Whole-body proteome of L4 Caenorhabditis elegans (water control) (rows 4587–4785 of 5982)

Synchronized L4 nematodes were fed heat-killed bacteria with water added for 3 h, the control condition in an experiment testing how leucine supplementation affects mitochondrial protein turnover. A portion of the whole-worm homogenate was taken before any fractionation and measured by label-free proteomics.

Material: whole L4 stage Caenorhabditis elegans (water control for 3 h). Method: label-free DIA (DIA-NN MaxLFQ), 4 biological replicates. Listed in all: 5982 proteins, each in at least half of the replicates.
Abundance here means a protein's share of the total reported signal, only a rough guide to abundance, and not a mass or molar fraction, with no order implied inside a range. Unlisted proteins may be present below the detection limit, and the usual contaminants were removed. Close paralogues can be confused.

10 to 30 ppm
Gene or accession	Description
B0303.7b	
blos-2	Biogenesis of lysosome-related organelles complex 1 subunit 2
C01A2.2a	
C01B10.9	Bis(5'-adenosyl)-triphosphatase
C04F5.8	
C07H6.4	
C30H6.9	
C39D10.3a	Ethanolamine-phosphate cytidylyltransferase
C45G3.3	BPL\/LPL catalytic domain-containing protein
C51E3.6	
C53B4.4a	
D2005.3	Uncharacterized protein D2005.3
D2005.4	
E03G2.2	
F07H5.2	
F11A10.8	Cleavage and polyadenylation specificity factor subunit 4
F13B6.1	
F26A3.3	RNA-directed RNA polymerase
F35G12.1a	
F35G12.7	
F40F12.5a	USP domain-containing protein
F49E8.7a	
F53C3.12	
F55A11.6a	GST C-terminal domain-containing protein
F59C12.3	
H21P03.2	Non-structural maintenance of chromosomes element 4
H24G06.1b	
K07G5.5	ZT_dimer domain-containing protein
K07H8.2a	
K09A9.4	Ubiquitin carboxyl-terminal hydrolase
lin-36	Protein lin-36
M01E10.2a	
mat-1	Cell division cycle protein 27 homolog
mtrf-1L	Probable peptide chain release factor 1, mitochondrial
nmat-2	Nicotinamide/nicotinic acid mononucleotide adenylyltransferase 2
nud-2	Protein nud-2
prx-13	Peroxisomal membrane protein PEX13
pst-1	Adenosine 3'-phospho 5'-phosphosulfate transporter 1
R04B5.6	Sorbitol dehydrogenase
R17.2	Endo\/exonuclease\/phosphatase domain-containing protein
snf-6	Sodium-dependent acetylcholine transporter
T02E9.5	
T09F3.2	
T10B11.5	
T11G6.5a	
T12F5.5a	HTH La-type RNA-binding domain-containing protein
T16G1.10a	D-aminoacyl-tRNA deacylase
T28D9.3b	acidPPc domain-containing protein
tofu-1	Schlafen-like protein 1
unc-119	Protein unc-119
vps-33.1	Vacuolar protein sorting-associated protein 33A
vps-52	Vacuolar protein sorting-associated protein 52 homolog
Y113G7A.8a	NADPH-dependent diflavin oxidoreductase 1
Y40B1B.8	
Y45F3A.2	
Y47G6A.5a	Tyrosine-protein kinase
Y48A6B.7	CMP\/dCMP-type deaminase domain-containing protein
Y50D4B.1a	
Y51A2D.13a	
Y62E10A.9	
Y69A2AR.1a	
ZC449.3a	Protein kinase domain-containing protein
ZK550.5	
ZK792.1a	
ZK973.3	PPM-type phosphatase domain-containing protein

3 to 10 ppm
Gene or accession	Name
ani-3	Anillin-like protein 3
arp-6	Actin-like protein C08B11.6
B0546.2a	Deubiquitinating enzyme A
C06A6.2a	MADF domain-containing protein
C06B3.6	
C06B8.2a	
C06G3.2	Kinesin motor domain-containing protein
C18A11.1	
C31H2.2	Col_cuticle_N domain-containing protein
C34D10.2b	
C34D4.11a	
C36A4.5	
C42D4.3	DB domain-containing protein
C55C2.5a	
cdf-1	Cation diffusion facilitator family protein 1
cyn-10	Peptidyl-prolyl cis-trans isomerase 10
daf-16	Forkhead box protein O
daf-8	Smad protein daf-8
dot-1.1	Histone-lysine N-methyltransferase, H3 lysine-79 specific
dpy-26	Condensin complex subunit dpy-26
F08B6.3	
F08F1.6	Saposin B-type domain-containing protein
F08F8.2	3-hydroxy-3-methylglutaryl coenzyme A reductase
F09E10.7a	DUF4440 domain-containing protein
F10C1.9a	
F13D11.1	Putative acid phosphatase 5
F15B9.1	
F20D1.2	TBC1 domain family member 23
F20D6.5	CHK domain-containing protein
F23H12.5	
F26F4.4	
F29A7.6	Protein F29A7.6
F29B9.1	Protein-lysine N-methyltransferase CELE_F29B9.1
F31C3.2a	PAP-associated domain-containing protein
F33D11.9b	
F35A5.8b	BAR domain-containing protein
F35G2.1a	Sulfhydryl oxidase
F35H10.10	G_PROTEIN_RECEP_F3_4 domain-containing protein
F37C12.1	Splicing factor YJU2
F39G3.1	UDP-glucuronosyltransferase
F45H11.3	
F53C11.7	WD_REPEATS_REGION domain-containing protein
F57C9.4a	
F58E10.4	
F58G1.5	
F58G6.9a	Copper transport protein
fbl-1	Fibulin-1
fut-2	Galactoside 2-alpha-L-fucosyltransferase
H43I07.1b	
jun-1	Transcription factor jun-1
K02F3.9	
K03H1.10	Histone acetyltransferase
K09E4.3a	Methyltransf_11 domain-containing protein
lnkn-1	Protein linkin
M01A10.2h	LLGL domain-containing protein
mat-3	Cell division cycle protein 23 homolog
mau-2	Maternal uncoordinated protein 2
mec-17	Alpha-tubulin N-acetyltransferase 1
myrf-1	Myelin regulatory factor homolog 1
nhr-69	Nuclear hormone receptor family member nhr-69
nlp-28/nlp-29/nlp-31	Neuropeptide-like protein 28
nxf-2	Nuclear RNA export factor 2
pbo-5	Proton-gated ion channel subunit pbo-5
pek-1	Eukaryotic translation initiation factor 2-alpha kinase pek-1
pho-5	Putative acid phosphatase 5
pri-1	DNA primase small subunit
prx-10	Tryptophan--tRNA ligase, mitochondrial
R01B10.3	SLC3A2_N domain-containing protein
R04F11.3	DNA polymerase delta subunit 3
R05H10.3a	
R06B9.3	Arrestin_C domain-containing protein
R06C1.3a	Wiskott-Aldrich syndrome protein family member
R11F4.1	Probable glycerol kinase
R13A5.9	MFS_1_like domain-containing protein
sop-2	Polycomb protein sop-2
sta-1	Signal transducer and activator of transcription 1
T01B7.3	Ras-related protein Rab-21
T01G1.4	Alkyl transferase
T01H3.3	
T02C5.3a	
T12A2.7	Pre-mRNA-splicing factor SPF27
T13G4.4	Hcy-binding domain-containing protein
T16G1.7	CHK domain-containing protein
T19C3.5	Uncharacterized protein T19C3.5
T20F10.2a	
T25E12.5	
T26A5.4	
T28F3.8	
T28H10.2	ShKT domain-containing protein
tost-1	Protein tost-1
tra-3	Calpain-5
trr-1	Transcription-associated protein 1
trxr-2	Probable glutathione reductase 2
ung-1	Uracil-DNA glycosylase
VC5.2	Laminin EGF-like domain-containing protein
W05F2.4a	
W09C5.7a	SAC domain-containing protein
W09G3.3	YccV-like domain-containing protein
wdr-48	WD repeat-containing protein 48 homolog
wnk-1	Serine/threonine-protein kinase WNK
Y105E8A.14	
Y106G6H.6a	
Y32H12A.4	
Y34D9A.7a	PSP domain-containing protein
Y38E10A.6a	
Y39G10AR.13a	INCENP_ARK-bind domain-containing protein
Y39G10AR.6	Glucuronosyltransferase
Y43C5A.6a	DNA repair protein RAD51 homolog
Y43F4B.7	Aa_trans domain-containing protein
Y43F8A.2	
Y47D3B.9a	BED-type domain-containing protein
Y48C3A.12a	
Y48G1C.8a	
Y48G9A.4a	
Y51H7C.7	
Y52B11C.1	N-acetylglucosaminylphosphatidylinositol deacetylase
Y53F4B.21	
Y53G8AR.8a	ATP synthase subunit s, mitochondrial
Y54E10BR.3	RING-type E3 ubiquitin transferase
Y54F10BM.13	Protein-serine\/threonine phosphatase
Y54G2A.14	C-type lectin domain-containing protein
Y55F3AL.1a	Sema domain-containing protein
Y57G11C.36	KH domain-containing protein
Y69A2AR.32a	KH domain-containing protein
Y73E7A.9a	WD_REPEATS_REGION domain-containing protein
Y75B8A.8	
Y76B12C.2	
Y82E9BR.22	
Y94H6A.3	
ZC250.1a	
ZC376.6a	
ZK1055.1	
ZK185.5	ZT_dimer domain-containing protein
ZK856.13	